Zea mays ZEAMMB73_Zm00001d033128 – 60S ribosomal protein L10-3 [A0A1D6KWH1]

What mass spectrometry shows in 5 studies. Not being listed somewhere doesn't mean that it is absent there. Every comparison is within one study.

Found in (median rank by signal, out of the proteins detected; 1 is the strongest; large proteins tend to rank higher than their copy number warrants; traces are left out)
* leaf (Zea mays with Bipolaris maydis) [rank 270 of 680 (1 study)]
* leaf [rank 670 of 1700 (1 study)]
* root [rank 790 of 2200 (1 study)]
* root (Zea mays with Herbaspirillum seropedicae) [rank 570 of 1000 (1 study)]
* embryo [rank 940 of 1700 (1 study)]

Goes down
* callus induced from immature embryo (one month) vs immature embryo, in callus induced in culture from immature zygotic embryos of maize Tuxpeño VS-535 vs immature zygotic embryos of maize Tuxpeño VS-535: 1.9-fold (n=3)
* water stress vs well-watered, in leaves of drought-sensitive popcorn inbred line L61 (Zea mays var. everta): 3.5-fold (n=3)